## E3 ubiquitin-protein ligase RNF115 (Rnf115) in Mus musculus

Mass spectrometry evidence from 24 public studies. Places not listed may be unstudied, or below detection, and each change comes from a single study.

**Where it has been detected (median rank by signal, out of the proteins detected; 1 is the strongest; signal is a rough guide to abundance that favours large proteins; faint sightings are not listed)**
- CD8+ T cells	rank 3800 of 7900 (1 study)
- BV-2 cells	rank 4000 of 7100 (2 studies, 3200 to 4700)
- cytotoxic T cells	rank 4000 of 6600 (1 study)
- IMG microglial cells	rank 4700 of 8100 (1 study)
- B cells	rank 4900 of 7500 (1 study)
- hippocampal neurons	rank 5400 of 8000 (1 study)

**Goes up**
- 8-cell embryo vs 4-cell embryo — mouse oocytes and preimplantation embryos — 2-fold (n=3)
- activated vs naive — primary B cells from mouse lymph nodes — 4.3-fold (n=3)
- LPS and IL-4 (24 h) vs naive — CD19+ B cells sorted from lymph nodes of adult C57BL/6 mice — 2.4-fold (n=3)
- anti-CD40 + IL-4 (40 h) vs naive — B cells purified from lymph nodes of adult C57BL/6 mice — 3.3-fold (n=3)
- anti-IgM (40 h) vs naive — B cells purified from lymph nodes of adult C57BL/6 mice — 2.7-fold (n=3)
- anti-IgM + anti-CD40 (40 h) vs naive — B cells purified from lymph nodes of adult C57BL/6 mice — 3.3-fold (n=3)
- anti-IgM + anti-CD40 + IL-4 (40 h) vs naive — B cells purified from lymph nodes of adult C57BL/6 mice — 3.6-fold (n=3)
- anti-IgM + IL-4 (40 h) vs naive — B cells purified from lymph nodes of adult C57BL/6 mice — 4-fold (n=3)
- CD3/CD28 stimulation for 48 h vs not stimulated, Foxk1 knockout — CD8+ T cells from wild-type mice — 4.2-fold (n=4)
- wild-type Citrobacter rodentium infection vs uninfected — intestinal epithelial cells isolated from the colon of mice — 1.8-fold (n=2)
- IL-4 and IL-33 vs untreated — cultured primary mouse mast cells — quantified only in IL-4 + IL-33 (n=4)
- beta-cell Vps41 knockout vs floxed control — pancreatic islets of female mice — quantified only in Knockout (n=3)
- Psmb7 knockout vs ROSA control knockout, untreated — RAW264.7-Dox-Cas9 mouse macrophage cells with Cas9 induced by doxycycline — 1.6-fold (n=3)

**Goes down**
- Myc knockout vs control — splenic follicular B cells from mice, sorted and activated in culture with anti-IgM and IL-4 for 24 h — 3.8-fold (n=3)
- 24 h starvation vs untreated — cultured Kras-driven mouse cancer cells (PMXS vector control line) — 1.4-fold (n=3)
- cycloheximide vs none, during 4.5 h anti-CD3 restimulation, wild type — in vitro activated cytotoxic T lymphocytes from mouse, maintained in IL-2 — 2.2-fold (n=4)
- cycloheximide vs none, during 4.5 h anti-CD3 restimulation, Usp30 knockout — in vitro activated cytotoxic T lymphocytes from mouse, maintained in IL-2 — 2.1-fold (n=4)
- 200 nM halofuginone (5 h) vs untreated, in eIF2α A/A cells — mouse embryonic fibroblasts with non-phosphorylatable eIF2α (S51A, A/A) — 1.4-fold (n=2)
- Lrrc58 siRNA A vs scramble siRNA — primary hepatocytes isolated from mouse liver, cultured — 1.4-fold (n=5)
- postnatal day 5 vs day 2 — oocytes isolated from mouse ovaries — 1.7-fold (n=6)
- 24 h 2D culture of primary hepatocytes vs whole liver — primary hepatocytes isolated from liver of adult male C57BL/6NTac mice and 2D-cultured vs liver of adult male C57BL/6NTac mice — 6.7-fold (n=8)
- LPS vs untreated, in ROSA control knockout cells — RAW264.7-Dox-Cas9 mouse macrophage cells with Cas9 induced by doxycycline — 1.9-fold (n=3)
- zygotene vs leptotene spermatocytes — sorted male germ cells from mouse testis — 1.6-fold (n=3)

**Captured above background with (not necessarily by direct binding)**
- APEX2-CDK3 proximity labeling vs control AAV — biotin-phenol proximity-labeled streptavidin pull-downs from AAV-infected primary mouse cortical neurons — 3.6-fold (n=3)
- FLAG-Eif4a2 PTC pull-down vs empty FLAG vector — anti-FLAG pull-downs from Eif4a2-knockout mouse embryonic stem cells — quantified only in Eif4a2 PTC (n=3)
- Avi-PLEKHS1 pull-down vs untagged control pull-down, Pten wild type — streptavidin pull-downs from prostate of mice — 3.8-fold (n=2)